**PF3D7_1458500 Spindle assembly abnormal protein 4, putative, Plasmodium falciparum**

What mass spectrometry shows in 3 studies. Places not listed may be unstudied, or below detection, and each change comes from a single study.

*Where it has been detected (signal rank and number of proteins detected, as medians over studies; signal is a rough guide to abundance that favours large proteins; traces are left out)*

gametocytes  rank 2500 of 4300 (1 study)
cultured cells  rank 2500 of 4100 (1 study)

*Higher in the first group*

GID2 knockout vs wild type [Plasmodium falciparum parasites in cultured human red blood cells, whole cell lysate]: 2× (n=5)
GD1 knockout vs wild type, day 3 [Plasmodium falciparum gametocytes in cultured human red blood cells]: 1.6× (n=5)
GD1 knockout vs wild type, day 5 [Plasmodium falciparum gametocytes in cultured human red blood cells]: 1.8× (n=5)

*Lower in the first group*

DPL deletion vs wild type, day 9 [Plasmodium falciparum IGP2 gametocytes in cultured human red blood cells]: 1.7× (n=4)
DPL deletion vs wild type, day 12 [Plasmodium falciparum IGP2 gametocytes in cultured human red blood cells]: 2.4× (n=4)

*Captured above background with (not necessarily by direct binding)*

rapalog-induced miniTurbo recruitment to PfVAP vs no rapalog [streptavidin pull-downs from Plasmodium falciparum 3D7 blood-stage parasites expressing 2xFKBP-PfVAP and FRB-miniTurbo]: 6.3× (n=3)
SPM3-BirA*-GFP pull-down vs parental control pull-down [streptavidin pull-downs from Plasmodium falciparum 3D7-iGP stage III gametocytes grown in human erythrocytes]: 2.3× (n=3)